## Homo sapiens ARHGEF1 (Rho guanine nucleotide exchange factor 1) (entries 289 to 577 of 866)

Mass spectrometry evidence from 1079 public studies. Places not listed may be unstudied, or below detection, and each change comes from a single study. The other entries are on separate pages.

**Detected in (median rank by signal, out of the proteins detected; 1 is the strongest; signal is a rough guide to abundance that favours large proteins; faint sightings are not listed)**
• epidermis of skin equivalent; #1200 of 3700 (1 study)
• A431/CCKBR cells; #1100 of 3500 (1 study)
• liver metastasis; #1600 of 7000 (1 study)
• cholangiocytes; #1700 of 7500 (1 study)
• ME-1 cells; #1500 of 5800 (1 study)
• LPS141 cells; #1600 of 6600 (1 study)
• colorectal adenoma; #1400 of 5200 (2 studies, 1100 to 1700)
• H1688 cells; #920 of 2200 (1 study)
• cartilage chondrocytes; #1100 of 3100 (1 study)
• H1792 cells; #1100 of 2900 (1 study)
• OCI-AML2 cells; #1500 of 5200 (2 studies, 750 to 2200)
• pancreatic tumor; #1800 of 8200 (2 studies, 1300 to 2400)
• microglia; #1700 of 7200 (1 study)
• renal proximal tubular epithelial cells; #1700 of 7500 (1 study)
• K029A cells; #1600 of 6600 (1 study)
• CD34+ bone marrow cells; #1300 of 4100 (1 study)
• oral squamous cell carcinoma tissue; #840 of 1700 (1 study)
• glioblastoma cells; #1600 of 6400 (5 studies, 990 to 2400)
• Flp-In T-REx 293 cells; #1900 of 8300 (1 study)
• renal proximal tubular epithelial cells (Homo sapiens with BK polyomavirus); #1800 of 7500 (1 study)
• SW480 cells; #1700 of 6700 (8 studies, middle half 1400 to 2000)
• monocyte-derived mature dendritic cells; #1300 of 3900 (1 study)
• HaCaT cells; #1600 of 5800 (5 studies, 1200 to 2700)
• lung tumor; #1400 of 4700 (5 studies, 660 to 3300)
• OV81.2 cells; #1700 of 7200 (1 study)
• iPSC-derived astrocytes (Homo sapiens with JC polyomavirus); #1800 of 7600 (1 study)
• GSC456 glioblastoma stem cells; #1700 of 7000 (1 study)
• PC-3 cells; #1700 of 6400 (9 studies, middle half 1500 to 1900)
• ovarian clear cell carcinoma cells; #1600 of 6100 (1 study)
• SW620 cells; #1700 of 6500 (5 studies, 1100 to 2700)
• LS1034 cells; #1900 of 7900 (1 study)
• T-ALL cells; #1400 of 4800 (2 studies, 1000 to 1900)
• bone marrow stromal stem cells; #1300 of 3700 (1 study)
• KGN cells; #1300 of 4100 (3 studies, 1100 to 1700)
• HPNE cells; #1500 of 4900 (1 study)
• AsPC-1 cells; #1600 of 5300 (2 studies, 1500 to 1600)
• myoblasts; #1200 of 3400 (1 study)
• pancreatic duct-like organoids; #1500 of 5200 (2 studies, 1300 to 1700)
• MCF10A cells; #1600 of 5600 (9 studies, middle half 1200 to 1900)
• OE33 cells; #1500 of 4600 (2 studies, 1400 to 1500)
• SK-HEP-1 cells; #1300 of 3600 (1 study)
• HBEC3-KT cells; #1500 of 4600 (1 study)
• gingival crevicular fluid (Homo sapiens with microbial community); #1100 of 2500 (1 study)
• KMS-34 cells; #1500 of 4700 (1 study)
• myoblasts (Homo sapiens with Zika virus); #1300 of 3300 (1 study)
• COR-L24 cells; #2000 of 8500 (1 study)
• Ishikawa cells; #1800 of 6800 (1 study)
• tumor pericytes; #1600 of 5600 (1 study)
• SW480 and SW620 cells; #1300 of 3700 (1 study)
• Caki-1 cells; #1300 of 3400 (1 study)
• RPMI-8226 cells; #1700 of 6200 (2 studies, 1300 to 2200)
• MCF-7 cells; #1700 of 5900 (23 studies, middle half 1400 to 2100)
• UM-UC-3 cells; #1400 of 4100 (2 studies, 530 to 2300)
• PeTa cells; #1300 of 3700 (1 study)
• iPSC-derived cardioids; #1500 of 4600 (1 study)
• Panc 10.05 cells; #1700 of 5500 (1 study)
• iPSC-derived endothelial cells; #1800 of 6700 (1 study)
• GAMG cells; #1900 of 7000 (2 studies, 1600 to 2200)
• SK-OV-3 cells; #1500 of 4400 (4 studies, 1100 to 1900)
• Huh7 cells; #2000 of 7500 (8 studies, middle half 1700 to 2600)
• umbilical vein endothelial cells; #1700 of 5900 (3 studies, 1100 to 2100)
• T24 cells; #1500 of 4400 (4 studies, 720 to 2400)
• NCI-H292 cells; #1700 of 6000 (1 study)
• coronary artery smooth muscle cells; #1400 of 4000 (1 study)
• monocyte-derived macrophages; #1400 of 3900 (10 studies, middle half 940 to 1500)
• Flp-In 293 cells; #2000 of 7700 (1 study)
• low-grade serous ovarian carcinoma cell lines; #1700 of 5500 (1 study)
• head and neck squamous cell carcinoma tumor; #2200 of 9200 (1 study)
• HAP1 cells; #1900 of 7000 (12 studies, middle half 1800 to 2400)
• hESC-derived organoids; #1900 of 7200 (1 study)
• CHME3 cells; #1400 of 3800 (1 study)
• dermal fibroblasts; #1700 of 5700 (9 studies, middle half 1200 to 2800)
• HFE145 cells; #1100 of 2400 (1 study)
• dermis; #1200 of 2500 (2 studies, 560 to 1700)
• coronary artery endothelial cells; #1400 of 3900 (4 studies)
• pericytes (Homo sapiens with Severe acute respiratory syndrome coronavirus 2); #1900 of 6500 (1 study)
• skin-derived mast cells; #1500 of 4100 (1 study)
• MCF7-TR cells; #1300 of 3100 (1 study)
• pericytes; #1900 of 6500 (1 study)
• BT-474 cells; #1800 of 5800 (4 studies, 1100 to 2600)
• breast tumor; #1500 of 4100 (7 studies, 800 to 2800)
• BT-549 cells; #1800 of 5900 (4 studies, 1200 to 2000)
• H441 cells; #2100 of 7700 (2 studies, 2000 to 2100)
• GP2d cells; #1800 of 6200 (1 study)
• lung; #1300 of 3200 (10 studies, middle half 1000 to 1800)
• OVSAHO cells; #1600 of 5000 (1 study)
• WaGa cells (Homo sapiens with Merkel cell polyomavirus); #1500 of 4200 (1 study)
• pericytes (Homo sapiens with Human immunodeficiency virus 1 with Severe acute respiratory syndrome coronavirus 2); #1900 of 6500 (1 study)
• WPMY-1 cells; #1300 of 3100 (1 study)
• glioma stem cells; #2000 of 7000 (3 studies, 920 to 3000)
• SNU-423 cells; #1900 of 6600 (1 study)
• retinal pigment epithelium; #2000 of 7100 (1 study)
• meibomian gland carcinoma cells; #1500 of 3800 (1 study)
• 143B cells; #1600 of 4500 (1 study)
• Caco-2 cells (Homo sapiens with Severe acute respiratory syndrome coronavirus 2); #1700 of 5100 (4 studies, 1100 to 3300)
• colon organoids; #1800 of 5400 (2 studies, 1700 to 1800)
• ECRF24 cells; #1400 of 3300 (1 study)
• platelets; #1400 of 3500 (3 studies, 1400 to 1900)
• bone marrow mesenchymal stem cells; #1800 of 5500 (2 studies, 1400 to 2200)
• HFF-1 cells; #1700 of 4700 (4 studies, 880 to 2500)
• Capan-2 cells; #1700 of 4900 (1 study)
• Huh1 cells; #1900 of 5900 (2 studies, 1600 to 2100)
• breast; #2000 of 6600 (2 studies, 1000 to 2900)
• Caco-2 cells; #1800 of 5700 (4 studies, 1500 to 3200)
• gastric cancer cell lines; #2100 of 7500 (1 study)
• SQ20B cells; #1400 of 3200 (1 study)
• SK-N-SH cells (Homo sapiens with West Nile virus); #1400 of 3200 (1 study)
• ABC-1 cells; #1400 of 3300 (1 study)
• RPE1 cells; #1500 of 3800 (4 studies, 920 to 2500)
• Huh7 cells (Homo sapiens with MERS coronavirus); #2000 of 6900 (1 study)
• enteroids; #2000 of 6300 (1 study)
• Panc-1 cells; #2000 of 6600 (5 studies, 1300 to 2800)
• A549-ACE2 cells (Homo sapiens with Severe acute respiratory syndrome coronavirus 2); #1900 of 5700 (3 studies, 500 to 2100)
• jejunal enteroids; #2000 of 6700 (1 study)
• Mast97 cells; #2300 of 8700 (1 study)
• triple-negative breast cancer cells; #1200 of 2300 (1 study)
• A549-ACE2 cells (Homo sapiens with Severe acute respiratory syndrome-related coronavirus); #1900 of 5700 (1 study)
• skeletal muscle myotubes; #1500 of 3400 (2 studies, 820 to 2100)
• LM3 cells; #1800 of 5300 (1 study)
• NIH:OVCAR-3 cells; #1800 of 4900 (1 study)
• HFF-1 cells (Homo sapiens with Monkeypox virus); #1400 of 3000 (1 study)
• KM12 cells; #1900 of 5500 (2 studies, 1600 to 2100)
• HPAF-II cells; #1300 of 2700 (3 studies, 1100 to 1800)
• IMR-90 cells; #2200 of 7500 (1 study)
• A549-ACE2 cells; #1900 of 5700 (3 studies, 550 to 2100)
• MNT-1 cells; #1900 of 5800 (2 studies, 1400 to 2400)
• EBC-1 cells; #2100 of 7100 (1 study)
• lung microvascular endothelial cells; #1700 of 4600 (1 study)
• SK-N-SH cells; #1500 of 3300 (1 study)
• exocrine pancreas; #2000 of 5800 (2 studies, 1100 to 2800)
• SK-N-SH cells (Homo sapiens with Japanese encephalitis virus); #1500 of 3200 (1 study)
• colon goblet cells; #2100 of 6800 (1 study)
• colorectal tumor; #1600 of 4000 (5 studies, 1600 to 1900)
• surgical drain fluid; #1100 of 1700 (1 study)
• pancreas; #2100 of 6200 (3 studies, 2000 to 2200)
• QH cells; #1500 of 3500 (1 study)
• skin organoid epidermis; #2200 of 7100 (1 study)
• ovarian tumor; #2200 of 7300 (3 studies, 1800 to 3500)
• U2OS cells; #2100 of 6500 (14 studies, middle half 1800 to 2500)
• colon; #1700 of 4400 (6 studies, 450 to 2500)
• prostate cancer organoids; #2200 of 7100 (1 study)
• ERα-CALUX cells; #1800 of 4700 (1 study)
• bone marrow plasma cells; #1900 of 4900 (2 studies, 1200 to 2500)
• OE19 cells; #1500 of 3200 (1 study)
• MAST109 cells; #2500 of 8700 (1 study)
• SW1463 cells; #2500 of 8600 (1 study)
• sperm; #2200 of 6800 (2 studies, 1500 to 2900)
• kidney cortex; #1600 of 3600 (2 studies, 340 to 2800)
• LS174T cells; #1800 of 4700 (2 studies, 1500 to 2200)
• DLD-1 cells; #1700 of 4200 (8 studies, middle half 1600 to 1900)
• drain fluid; #1000 of 1500 (1 study)
• SCC61 cells; #1500 of 3300 (1 study)
• pancreatic ductal adenocarcinoma xenograft (Homo sapiens with Mus musculus); #1400 of 2800 (1 study)
• NUGC-4 cells; #1300 of 2300 (1 study)
• synovial fibroblasts; #2100 of 6000 (1 study)
• SKOV3-IP1 cells; #2100 of 6300 (1 study)
• fibroblasts (Homo sapiens with Human betaherpesvirus 5); #2200 of 6900 (1 study)
• NUGC cells; #1300 of 2200 (1 study)
• iPSC-derived myoblasts; #2100 of 5700 (1 study)
• HMC3 cells; #2400 of 8100 (2 studies, 1300 to 3600)
• HEK293 cells; #2200 of 6800 (36 studies, middle half 1600 to 2700)
• 3D bone model; #1600 of 3300 (1 study)
• adrenal gland; #2200 of 6300 (3 studies, 1300 to 2700)
• exocrine pancreas parenchyma; #2100 of 5900 (1 study)
• Tig120 fibroblasts; #1600 of 3500 (1 study)
• pancreatic stellate cells; #1800 of 4200 (1 study)
• gastric tumor stroma; #1100 of 1500 (1 study)
• trophectoderm stem cells; #1500 of 3000 (1 study)
• ovarian carcinoma; #1800 of 4400 (1 study)
• HFF-1 cells (Homo sapiens with Human betaherpesvirus 5); #2000 of 5100 (1 study)
• TT cells; #2500 of 8100 (1 study)
• AC16 cells; #2200 of 6500 (2 studies, 2000 to 2500)
• dental pulp stem cells; #1800 of 4400 (1 study)
• pancreatic stroma; #2000 of 5300 (1 study)
• endometrium; #1700 of 4000 (1 study)
• skin fibroblasts; #1800 of 4300 (8 studies, middle half 1500 to 2000)
• HFE cells; #1100 of 1700 (1 study)
• HepG2 cells; #2200 of 6200 (19 studies, middle half 1800 to 2500)
• transplanted colon organoids; #1900 of 4700 (1 study)
• QBI-293 cells; #2300 of 7000 (1 study)
• MKN45 cells; #1400 of 2400 (1 study)
• CFPAC-1 cells; #1300 of 2100 (1 study)
• cultured adipocytes; #2200 of 6000 (1 study)
• KCNR cells; #2600 of 8700 (1 study)
• skin; #1800 of 4200 (6 studies, 1500 to 3000)
• NB1 cells; #2600 of 8300 (2 studies, 1500 to 3600)
• Huh7 cells (Homo sapiens with SARS coronavirus); #2300 of 6500 (1 study)
• BT-20 cells; #2600 of 8100 (1 study)
• trophoblast stem cells; #2100 of 5200 (2 studies, 1900 to 2200)
• prostate tumor orthograft (Homo sapiens with Mus musculus); #1600 of 3100 (1 study)
• adipose tissue mast cells; #1600 of 3000 (1 study)
• ACHN cells; #1700 of 3400 (1 study)
• JSQ-3 cells; #1600 of 3300 (1 study)
• SK-BR-3 cells; #2200 of 5700 (2 studies, 1500 to 2900)
• NCI-H1650 cells; #1700 of 3300 (1 study)
• medulloblastoma; #2500 of 7700 (2 studies, 1800 to 3300)
• MKN cells; #1400 of 2200 (1 study)
• cultured cancer cells; #2700 of 8300 (1 study)
• skull; #1900 of 4200 (2 studies)
• trophectoderm-like cells; #2700 of 8600 (1 study)
• astrocytes; #1900 of 4000 (3 studies, 1500 to 3800)
• prostate cancer cells; #2500 of 7100 (3 studies, 1100 to 2900)
• MIA PaCa-2 cells; #2300 of 6100 (9 studies, middle half 1800 to 2400)
• stem cell-derived cerebral organoids; #2200 of 5600 (1 study)
• C-28/I2 cells; #1800 of 3800 (1 study)
• HK-2 cells (Homo sapiens with Severe acute respiratory syndrome coronavirus 2); #2000 of 4300 (1 study)
• HEK293T cells; #2400 of 6300 (28 studies, middle half 1900 to 3000)
• RMG-1 cells; #1500 of 2500 (1 study)
• bladder cancer cell lines; #2100 of 4900 (1 study)
• alveolar type 2 epithelial cells; #1500 of 2600 (1 study)
• NBL-S cells; #1900 of 3900 (1 study)
• induced pluripotent stem cells; #2700 of 7800 (13 studies, middle half 2600 to 3100)
• colon mucosa; #2000 of 4200 (3 studies, 1700 to 2100)
• circulating osteoprogenitor cells; #1600 of 2900 (1 study)
• Calu-3 cells; #2600 of 7400 (2 studies, 1800 to 3400)
• ileum; #1800 of 3500 (1 study)
• HD-MB03 cells; #2000 of 4300 (2 studies, 1700 to 2400)
• RD cells; #2700 of 7700 (2 studies, 2200 to 3200)
• internal thoracic artery endothelial cells; #1700 of 3000 (1 study)
• AMO-1 cells; #1900 of 3900 (2 studies, 1700 to 2100)
• MO3.13 cells; #1700 of 3200 (1 study)
• metastatic tumor; #1400 of 2100 (1 study)
• pancreatic tumor epithelium; #1700 of 3200 (1 study)
• thyroid gland; #2000 of 4100 (2 studies, 1900 to 2100)
• occipital artery; #2000 of 4200 (1 study)
• hepatic stellate cells; #2500 of 6400 (1 study)
• IGROV1 cells; #2200 of 5200 (1 study)
• rectal cancer; #2000 of 4000 (1 study)
• skin mast cells; #1700 of 2900 (1 study)
• cardiac fibroblasts; #1800 of 3200 (2 studies, 1500 to 2000)
• bone marrow mesenchymal stromal cells; #2200 of 4800 (2 studies, 1800 to 2500)
• SK-MEL-239 cells; #2100 of 4700 (1 study)
• kidney; #2000 of 4200 (4 studies, 630 to 2200)
• DKFZ-BT40 cells; #2300 of 5600 (1 study)
• valve interstitial cells; #2700 of 7600 (1 study)
• intestinal epithelial cell monolayers; #2300 of 5500 (1 study)
• JHOC-5 cells; #2600 of 6900 (2 studies, 2200 to 3000)
• H460 cells; #2600 of 6500 (1 study)
• HCT-15 cells; #2400 of 5900 (2 studies, 1500 to 3300)
• KYSE-270 cells; #2900 of 8300 (1 study)
• nasal mucosa; #2000 of 4000 (1 study)
• HMEC-1 cells; #1800 of 3300 (1 study)
• embryonic stem cells; #2700 of 7200 (5 studies, 2300 to 3600)
• H9 embryonic stem cells; #2200 of 4600 (1 study)
• colon submucosa/wall; #1800 of 3000 (1 study)
• olfactory neuroepithelial cells; #1800 of 2900 (1 study)
• A2780 cells; #2800 of 7300 (3 studies, 2000 to 3100)
• melanoma tumor; #1700 of 2700 (1 study)
• SK-N-BE(2) cells; #2700 of 6800 (2 studies, 2600 to 2800)
• iPSC-derived cardiomyocytes; #2700 of 6500 (3 studies, 2600 to 2900)
• liver spheroids; #2500 of 5900 (1 study)
• thrombus; #1600 of 2300 (1 study)
• T-REx-293 cells; #2800 of 7100 (2 studies, 1900 to 3700)
• HGEK-16 gingival keratinocytes (Homo sapiens with Aggregatibacter aphrophilus); #1900 of 3300 (1 study)
• brain organoids (Homo sapiens with Oropouche virus); #2400 of 5200 (1 study)
• RCC4 cells; #2600 of 6300 (1 study)
• HGEK-16 gingival keratinocytes (Homo sapiens with Aggregatibacter actinomycetemcomitans); #1900 of 3300 (1 study)
• subcutaneous adipose tissue; #2300 of 4800 (2 studies, 2200 to 2400)
• bile duct; #2300 of 4600 (1 study)
• iPSC-derived cardiac cells; #2800 of 6800 (1 study)
• intestinal organoid monolayers (Homo sapiens with microbial community); #2700 of 6300 (1 study)
• NCI-H23 cells; #2600 of 6100 (2 studies, 2300 to 2900)
• jejunal mucosa; #2700 of 6400 (1 study)
• C3A cells; #2000 of 3400 (1 study)
• SeAx cells; #2000 of 3500 (1 study)
• white matter; #2800 of 6900 (1 study)
• HepAD38 cells; #2200 of 4400 (1 study)
• epithelial cells; #1800 of 2900 (1 study)
• kidney tubulointerstitium; #2800 of 6800 (1 study)
• MKL-1 cells (Homo sapiens with Merkel cell polyomavirus); #2200 of 3900 (1 study)
• HGEK-16 gingival keratinocytes (Homo sapiens with Aggregatibacter aphrophilus with Aggregatibacter actinomycetemcomitans); #2000 of 3300 (1 study)
• pancreatic islets; #2600 of 5800 (2 studies, 1800 to 3500)
• 22Rv1 cells; #2700 of 6000 (5 studies, 1300 to 4200)
• A1847 cells; #2300 of 4400 (1 study)
• NCI-H1975 cells; #3100 of 7900 (1 study)
• Caki-2 cells; #2000 of 3300 (1 study)
• pancreatic cancer cell lines; #2100 of 3500 (1 study)
• thoracic aorta; #2900 of 6800 (1 study)
• HGEK-16 gingival keratinocytes; #2000 of 3100 (1 study)
• liver; #2500 of 4800 (13 studies, middle half 2300 to 2600)
• jejunal enterocytes; #2800 of 6200 (1 study)
• brain; #2800 of 6300 (1 study)
• PNT1A cells; #2600 of 5300 (1 study)
• 451Lu cells; #2300 of 4000 (1 study)
• LNCaP AI cells; #3000 of 6700 (1 study)
• BT40 cells; #2500 of 4600 (1 study)
• H4 neuroglioma cells; #2100 of 3500 (1 study)
• stratum corneum; #2200 of 3500 (1 study)
• Huh7 cells (Homo sapiens with Severe acute respiratory syndrome coronavirus 2); #2800 of 5900 (2 studies, 1800 to 3800)